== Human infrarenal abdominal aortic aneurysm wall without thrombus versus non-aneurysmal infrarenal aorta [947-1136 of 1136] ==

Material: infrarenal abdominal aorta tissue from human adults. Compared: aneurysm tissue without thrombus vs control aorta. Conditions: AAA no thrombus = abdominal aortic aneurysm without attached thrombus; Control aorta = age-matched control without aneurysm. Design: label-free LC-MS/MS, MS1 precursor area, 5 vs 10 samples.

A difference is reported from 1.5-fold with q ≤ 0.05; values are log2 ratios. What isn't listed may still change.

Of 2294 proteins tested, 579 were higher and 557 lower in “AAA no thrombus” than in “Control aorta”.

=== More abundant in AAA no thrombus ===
• MANF (Mesencephalic astrocyte-derived neurotrophic factor) [+0.9, 4/5 agree, q=0.02]
• NDUFV1 (NADH dehydrogenase [ubiquinone] flavoprotein 1, mitochondrial) [+0.9, 5/5 agree, q=0.02]
• IGHV1-46 (Immunoglobulin heavy variable 1-46) [+0.9, 5/5 agree, q=0.03]
• DNAJC8 (DnaJ homolog subfamily C member 8) [+0.9, 3/3 agree, q=0.009]
• YARS1 (Tyrosine--tRNA ligase, cytoplasmic) [+0.9, 5/5 agree, q=0.004]
• RPN2 (Dolichyl-diphosphooligosaccharide--protein glycosyltransferase subunit 2) [+0.9, 5/5 agree, q=0.001]
• SIRPA (Tyrosine-protein phosphatase non-receptor type substrate 1) [+0.9, 5/5 agree, q=0.04]
• SLC25A11 (Mitochondrial 2-oxoglutarate/malate carrier protein) [+0.9, 5/5 agree, q=0.03]
• RPS13 (Small ribosomal subunit protein uS15) [+0.9, 5/5 agree, q=0.001]
• STT3A (Dolichyl-diphosphooligosaccharide--protein glycosyltransferase subunit STT3A) [+0.9, 5/5 agree, q=0.006]
• NDUFS1 (NADH-ubiquinone oxidoreductase 75 kDa subunit, mitochondrial) [+0.8, 5/5 agree, q=9e-05]
• CS (Citrate synthase, mitochondrial) [+0.8, 5/5 agree, q=0.003]
• ERP29 (Endoplasmic reticulum resident protein 29) [+0.8, 5/5 agree, q=0.0007]
• AFG3L2 (Mitochondrial inner membrane m-AAA protease component AFG3L2) [+0.8, 5/5 agree, q=0.001]
• DLD (Dihydrolipoyl dehydrogenase, mitochondrial) [+0.8, 5/5 agree, q=0.0007]
• MDH2 (Malate dehydrogenase, mitochondrial) [+0.8, 5/5 agree, q=0.0001]
• SLC25A24 (Mitochondrial adenyl nucleotide antiporter SLC25A24) [+0.8, 5/5 agree, q=0.0003]
• RACK1 (Small ribosomal subunit protein RACK1) [+0.8, 5/5 agree, q=0.0003]
• NPM1 (Nucleophosmin) [+0.8, 5/5 agree, q=0.0006]
• HSD17B4 (Peroxisomal multifunctional enzyme type 2) [+0.8, 5/5 agree, q=0.008]
• SERPINA10 (Protein Z-dependent protease inhibitor) [+0.8, 5/5 agree, q=0.02]
• GLRX3 (Glutaredoxin-3) [+0.8, 5/5 agree, q=0.008]
• NDUFA5 (NADH dehydrogenase [ubiquinone] 1 alpha subcomplex subunit 5) [+0.8, 5/5 agree, q=0.005]
• ADD3 (Gamma-adducin) [+0.8, 5/5 agree, q=0.04]
• PAXX (Protein PAXX) [+0.8, 5/5 agree, q=0.02]
• HPRT1 (Hypoxanthine-guanine phosphoribosyltransferase) [+0.8, 5/5 agree, q=0.0002]
• SDHA (Succinate dehydrogenase [ubiquinone] flavoprotein subunit, mitochondrial) [+0.8, 5/5 agree, q=0.002]
• LMAN2 (Vesicular integral-membrane protein VIP36) [+0.8, 5/5 agree, q=0.001]
• RPL13 (Large ribosomal subunit protein eL13) [+0.8, 4/5 agree, q=0.04]
• RUVBL2 (RuvB-like 2) [+0.8, 5/5 agree, q=0.004]
• KCTD12 (BTB/POZ domain-containing protein KCTD12) [+0.8, 5/5 agree, q=0.0009]
• RPS24 (Small ribosomal subunit protein eS24) [+0.8, 5/5 agree, q=0.006]
• EIF3E (Eukaryotic translation initiation factor 3 subunit E) [+0.8, 5/5 agree, q=0.009]
• SCP2 (Sterol carrier protein 2) [+0.8, 4/5 agree, q=0.02]
• RPS25 (Small ribosomal subunit protein eS25) [+0.8, 5/5 agree, q=0.001]
• TRIM28 (Transcription intermediary factor 1-beta) [+0.8, 5/5 agree, q=0.001]
• CCS (Copper chaperone for superoxide dismutase) [+0.8, 5/5 agree, q=0.004]
• RPL8 (Large ribosomal subunit protein uL2) [+0.8, 5/5 agree, q=0.01]
• DCUN1D1 (DCN1-like protein 1) [+0.8, 4/5 agree, q=0.02]
• CCT5 (T-complex protein 1 subunit epsilon) [+0.8, 5/5 agree, q=0.001]
• RPL11 (Large ribosomal subunit protein uL5) [+0.8, 4/5 agree, q=0.004]
• EEF1G (Elongation factor 1-gamma) [+0.8, 5/5 agree, q=0.0007]
• MTDH (Protein LYRIC) [+0.8, 5/5 agree, q=0.007]
• ATP6V1A (V-type proton ATPase catalytic subunit A) [+0.8, 5/5 agree, q=0.0008]
• ETFB (Electron transfer flavoprotein subunit beta) [+0.8, 5/5 agree, q=0.001]
• ALDH9A1 (4-trimethylaminobutyraldehyde dehydrogenase) [+0.8, 4/5 agree, q=0.01]
• IGKC (Immunoglobulin kappa constant) [+0.8, 5/5 agree, q=0.008]
• DHRS7 (Dehydrogenase/reductase SDR family member 7) [+0.8, 5/5 agree, q=0.01]
• ACOT13 (Acyl-coenzyme A thioesterase 13) [+0.8, 5/5 agree, q=0.004]
• FH (Fumarate hydratase, mitochondrial) [+0.8, 5/5 agree, q=0.0004]
• RPS16 (Small ribosomal subunit protein uS9) [+0.8, 5/5 agree, q=0.0002]
• CISD1 (CDGSH iron-sulfur domain-containing protein 1) [+0.7, 5/5 agree, q=0.01]
• EIF3H (Eukaryotic translation initiation factor 3 subunit H) [+0.7, 5/5 agree, q=0.006]
• CCT8 (T-complex protein 1 subunit theta) [+0.7, 5/5 agree, q=0.002]
• TMED9 (Transmembrane emp24 domain-containing protein 9) [+0.7, 5/5 agree, q=0.03]
• GARS1 (Glycine--tRNA ligase) [+0.7, 5/5 agree, q=0.002]
• NSF (Vesicle-fusing ATPase) [+0.7, 5/5 agree, q=0.002]
• CCT4 (T-complex protein 1 subunit delta) [+0.7, 5/5 agree, q=0.0004]
• AIFM1 (Apoptosis-inducing factor 1, mitochondrial) [+0.7, 5/5 agree, q=0.006]
• RPL7A (Large ribosomal subunit protein eL8) [+0.7, 4/5 agree, q=0.01]
• API5 (Apoptosis inhibitor 5) [+0.7, 5/5 agree, q=0.03]
• PFDN1 (Prefoldin subunit 1) [+0.7, 5/5 agree, q=0.006]
• RPL9 (Large ribosomal subunit protein uL6) [+0.7, 4/5 agree, q=0.01]
• CAB39L (Calcium-binding protein 39-like) [+0.7, 4/4 agree, q=0.03]
• PDIA6 (Protein disulfide-isomerase A6) [+0.7, 5/5 agree, q=0.0005]
• HSPA9 (Stress-70 protein, mitochondrial) [+0.7, 5/5 agree, q=0.002]
• ARCN1 (Archain 1, isoform CRA_a) [+0.7, 4/5 agree, q=0.009]
• ILF3 (Interleukin enhancer-binding factor 3) [+0.7, 5/5 agree, q=0.002]
• NCL (Nucleolin) [+0.7, 4/5 agree, q=0.002]
• F13A1 (Coagulation factor XIII A chain) [+0.7, 5/5 agree, q=0.05]
• APRT (Adenine phosphoribosyltransferase) [+0.7, 4/5 agree, q=0.007]
• RPS3 (Small ribosomal subunit protein uS3) [+0.7, 4/5 agree, q=0.006]
• IMMT (MICOS complex subunit MIC60) [+0.7, 4/5 agree, q=0.004]
• EFHD2 (EF-hand domain-containing protein D2) [+0.7, 4/5 agree, q=0.01]
• PSMD8 (26S proteasome non-ATPase regulatory subunit 8) [+0.7, 5/5 agree, q=0.01]
• ATP6V0D1 (V-type proton ATPase subunit d 1) [+0.7, 5/5 agree, q=0.03]
• ABHD10 (Palmitoyl-protein thioesterase ABHD10, mitochondrial) [+0.7, 5/5 agree, q=0.02]
• RPSA (Small ribosomal subunit protein uS2) [+0.7, 5/5 agree, q=0.0008]
• EIF2S3 (Eukaryotic translation initiation factor 2 subunit 3) [+0.7, 5/5 agree, q=0.03]
• ACO2 (Aconitate hydratase, mitochondrial) [+0.7, 5/5 agree, q=9e-05]
• RPS19 (Small ribosomal subunit protein eS19) [+0.7, 5/5 agree, q=0.0009]
• CAPZA1 (F-actin-capping protein subunit alpha-1) [+0.7, 5/5 agree, q=0.0008]
• RPLP0 (Large ribosomal subunit protein uL10) [+0.7, 5/5 agree, q=0.0007]
• SH3BP1 (SH3 domain-binding protein 1) [+0.7, 5/5 agree, q=0.05]
• PSMA6 (Proteasome subunit alpha type) [+0.6, 5/5 agree, q=0.0002]
• EPHX1 (Epoxide hydrolase 1) [+0.6, 4/5 agree, q=0.04]
• SNCA (Alpha-synuclein) [+0.6, 4/5 agree, q=0.02]
• ABRACL (Costars family protein ABRACL) [+0.6, 5/5 agree, q=0.01]
• HNRNPL (Heterogeneous nuclear ribonucleoprotein L) [+0.6, 4/5 agree, q=0.02]
• TPP1 (Tripeptidyl-peptidase 1) [+0.6, 5/5 agree, q=0.003]
• EEF1D (Elongation factor 1-delta) [+0.6, 4/5 agree, q=0.03]
• RPL13A (60S ribosomal protein L13a) [+0.6, 4/4 agree, q=0.03]
• RPA2 (Replication protein A 32 kDa subunit) [+0.6, 5/5 agree, q=0.006]
• LAMC1 (Laminin subunit gamma-1) [+0.6, 5/5 agree, q=0.04]
• RPL10A (Large ribosomal subunit protein uL1) [+0.6, 4/5 agree, q=0.009]
• HNRNPA2B1 (Heterogeneous nuclear ribonucleoproteins A2/B1) [+0.6, 5/5 agree, q=0.002]
• FAM3C (Protein FAM3C) [+0.6, 5/5 agree, q=0.02]
• FUBP1 (Far upstream element-binding protein 1) [+0.6, 4/5 agree, q=0.02]
• FCGRT (IgG receptor FcRn large subunit p51) [+0.6, 5/5 agree, q=0.006]
• PSMA1 (Proteasome subunit alpha type-1) [+0.6, 5/5 agree, q=0.008]
• ETFA (Electron transfer flavoprotein subunit alpha, mitochondrial) [+0.6, 5/5 agree, q=0.001]
• RPL4 (Large ribosomal subunit protein uL4) [+0.6, 4/5 agree, q=0.04]
• SUCLG1 (Succinate--CoA ligase [ADP/GDP-forming] subunit alpha, mitochondrial) [+0.6, 5/5 agree, q=0.004]
• SRSF6 (Serine/arginine-rich splicing factor 6) [+0.6, 4/5 agree, q=0.03]
• RPLP2 (Large ribosomal subunit protein P2) [+0.6, 4/5 agree, q=0.008]
• GOT2 (Aspartate aminotransferase, mitochondrial) [+0.6, 5/5 agree, q=0.01]
• F8W031 (DUF3456 domain-containing protein) [+0.6, 5/5 agree, q=0.04]
• HNRNPA1 (Heterogeneous nuclear ribonucleoprotein A1) [+0.6, 5/5 agree, q=0.01]
• HADHA (Trifunctional enzyme subunit alpha, mitochondrial) [+0.6, 5/5 agree, q=0.002]

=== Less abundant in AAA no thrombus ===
• RNH1 (Ribonuclease inhibitor) [-0.8, 5/5 agree, q=0.0002]
• CALU (Calumenin) [-0.8, 5/5 agree, q=0.001]
• EHD1 (EH domain-containing protein 1) [-0.8, 5/5 agree, q=0.001]
• QDPR (Dihydropteridine reductase) [-0.8, 5/5 agree, q=0.0004]
• HS1BP3 (HCLS1-binding protein 3) [-0.8, 5/5 agree, q=0.001]
• NPEPPS (Puromycin-sensitive aminopeptidase) [-0.8, 5/5 agree, q=0.0001]
• NUTF2 (Nuclear transport factor 2) [-0.8, 5/5 agree, q=0.003]
• NT5DC1 (5'-nucleotidase domain-containing protein 1) [-0.8, 5/5 agree, q=0.005]
• CFL1 (Cofilin-1) [-0.8, 5/5 agree, q=0.0003]
• ALDH6A1 (Methylmalonate-semialdehyde/malonate-semialdehyde dehydrogenase [acylating], mitochondrial) [-0.8, 5/5 agree, q=0.002]
• DNM1L (Dynamin-1-like protein) [-0.8, 5/5 agree, q=0.04]
• ATOX1 (Copper transport protein ATOX1) [-0.8, 5/5 agree, q=0.002]
• ARHGDIA (Rho GDP-dissociation inhibitor 1) [-0.8, 5/5 agree, q=3e-05]
• NAXE (NAD(P)H-hydrate epimerase) [-0.8, 4/5 agree, q=0.01]
• DCTN4 (Dynactin subunit 4) [-0.8, 4/4 agree, q=0.03]
• YWHAZ (14-3-3 protein zeta/delta) [-0.8, 5/5 agree, q=2e-05]
• UACA (Uveal autoantigen with coiled-coil domains and ankyrin repeats) [-0.8, 4/5 agree, q=0.04]
• UBE2M (NEDD8-conjugating enzyme Ubc12) [-0.8, 5/5 agree, q=0.002]
• HSD17B12 (Very-long-chain 3-oxoacyl-CoA reductase) [-0.8, 5/5 agree, q=0.008]
• DYNC1H1 (Cytoplasmic dynein 1 heavy chain 1) [-0.8, 5/5 agree, q=5e-05]
• PGRMC2 (Membrane-associated progesterone receptor component 2) [-0.8, 4/5 agree, q=0.01]
• SEPTIN8 (Septin-8) [-0.8, 5/5 agree, q=0.004]
• RAP1GDS1 (Rap1 GTPase-GDP dissociation stimulator 1) [-0.8, 5/5 agree, q=0.006]
• TOM1 (Target of Myb1 membrane trafficking protein) [-0.8, 4/5 agree, q=0.02]
• RAB6A (Ras-related protein Rab-6A) [-0.8, 4/5 agree, q=0.02]
• TMEM43 (Transmembrane protein 43) [-0.8, 5/5 agree, q=0.001]
• LRP1 (Prolow-density lipoprotein receptor-related protein 1) [-0.7, 5/5 agree, q=0.0003]
• NIT2 (Omega-amidase NIT2) [-0.7, 4/5 agree, q=0.02]
• PACSIN2 (Protein kinase C and casein kinase substrate in neurons protein 2) [-0.7, 5/5 agree, q=0.001]
• ANXA11 (Annexin A11) [-0.7, 5/5 agree, q=0.001]
• GSN (Gelsolin) [-0.7, 5/5 agree, q=0.0008]
• SKP1 (S-phase kinase-associated protein 1) [-0.7, 4/5 agree, q=0.009]
• ACTR1A (Alpha-centractin) [-0.7, 5/5 agree, q=0.004]
• SARS (Serine--tRNA ligase, cytoplasmic) [-0.7, 5/5 agree, q=0.002]
• ARL6IP5 (PRA1 family protein 3) [-0.7, 5/5 agree, q=0.0003]
• SYNM (Synemin) [-0.7, 5/5 agree, q=0.005]
• PITPNB (Phosphatidylinositol transfer protein beta isoform) [-0.7, 5/5 agree, q=0.0004]
• ACYP1 (Acylphosphatase) [-0.7, 5/5 agree, q=0.009]
• PRDX1 (Peroxiredoxin-1) [-0.7, 5/5 agree, q=0.0006]
• TXN (Thioredoxin) [-0.7, 5/5 agree, q=0.005]
• TRIM47 (E3 ubiquitin-protein ligase TRIM47) [-0.7, 5/5 agree, q=0.05]
• BGN (Biglycan) [-0.7, 5/5 agree, q=0.004]
• UBE2V2 (Ubiquitin-conjugating enzyme E2 variant 2) [-0.7, 5/5 agree, q=0.0009]
• SNX5 (Sorting nexin-5) [-0.7, 4/5 agree, q=0.01]
• UBA1 (Ubiquitin-like modifier-activating enzyme 1) [-0.7, 5/5 agree, q=9e-05]
• DBN1 (Drebrin) [-0.7, 4/5 agree, q=0.02]
• RILPL1 (RILP-like protein 1) [-0.7, 4/5 agree, q=0.04]
• DCTN3 (Dynactin subunit 3) [-0.7, 5/5 agree, q=0.009]
• UBE2L3 (Ubiquitin-conjugating enzyme E2 L3) [-0.7, 5/5 agree, q=0.002]
• ARPC5L (Actin-related protein 2/3 complex subunit 5-like protein) [-0.7, 4/5 agree, q=0.02]
• MYL12A (Myosin regulatory light chain 12A) [-0.7, 5/5 agree, q=0.001]
• VIM (Vimentin) [-0.7, 5/5 agree, q=0.04]
• LDHA (L-lactate dehydrogenase A chain) [-0.7, 4/5 agree, q=0.01]
• SNX1 (Sorting nexin-1) [-0.7, 5/5 agree, q=0.02]
• GRHPR (Glyoxylate reductase/hydroxypyruvate reductase) [-0.7, 5/5 agree, q=0.001]
• BZW1 (eIF5-mimic protein 2) [-0.7, 5/5 agree, q=0.008]
• NPLOC4 (Nuclear protein localization protein 4 homolog) [-0.7, 4/5 agree, q=0.04]
• AKR1A1 (Aldo-keto reductase family 1 member A1) [-0.7, 5/5 agree, q=0.001]
• CAMK2D (Calcium/calmodulin-dependent protein kinase type II subunit delta) [-0.7, 5/5 agree, q=0.03]
• VAPB (Vesicle-associated membrane protein-associated protein B/C) [-0.7, 5/5 agree, q=0.002]
• ATP1B3 (Sodium/potassium-transporting ATPase subunit beta-3) [-0.7, 5/5 agree, q=0.006]
• NAE1 (NEDD8-activating enzyme E1 regulatory subunit) [-0.7, 5/5 agree, q=0.005]
• SCARB2 (Lysosome membrane protein 2) [-0.6, 5/5 agree, q=0.02]
• CRYL1 (Lambda-crystallin homolog) [-0.6, 5/5 agree, q=0.006]
• SAE1 (SUMO-activating enzyme subunit 1) [-0.6, 4/4 agree, q=0.04]
• S100A11 (Protein S100-A11) [-0.6, 5/5 agree, q=0.004]
• SNX3 (Sorting nexin-3) [-0.6, 5/5 agree, q=0.001]
• PRPSAP1 (Phosphoribosyl pyrophosphate synthase-associated protein 1) [-0.6, 5/5 agree, q=0.02]
• HMGN5 (High mobility group nucleosome-binding domain-containing protein 5) [-0.6, 4/4 agree, q=0.02]
• SNCG (Gamma-synuclein) [-0.6, 5/5 agree, q=0.03]
• CAPNS1 (Calpain small subunit 1) [-0.6, 5/5 agree, q=0.006]
• CRYZ (Quinone oxidoreductase) [-0.6, 5/5 agree, q=0.008]
• USP5 (Ubiquitin carboxyl-terminal hydrolase 5) [-0.6, 5/5 agree, q=0.003]
• STRAP (Serine-threonine kinase receptor-associated protein) [-0.6, 4/5 agree, q=0.01]
• MYO1C (Unconventional myosin-Ic) [-0.6, 5/5 agree, q=0.003]
• IFITM3 (Interferon-induced transmembrane protein 3) [-0.6, 5/5 agree, q=0.02]
• SFXN3 (Sideroflexin-3) [-0.6, 4/5 agree, q=0.04]
• MAPK3 (Mitogen-activated protein kinase 3) [-0.6, 5/5 agree, q=0.003]
• DYNC1I2 (Cytoplasmic dynein 1 intermediate chain 2) [-0.6, 5/5 agree, q=0.002]
• GLOD4 (Glyoxalase domain-containing protein 4) [-0.6, 4/5 agree, q=0.007]
• CD47 (Leukocyte surface antigen CD47) [-0.6, 5/5 agree, q=0.04]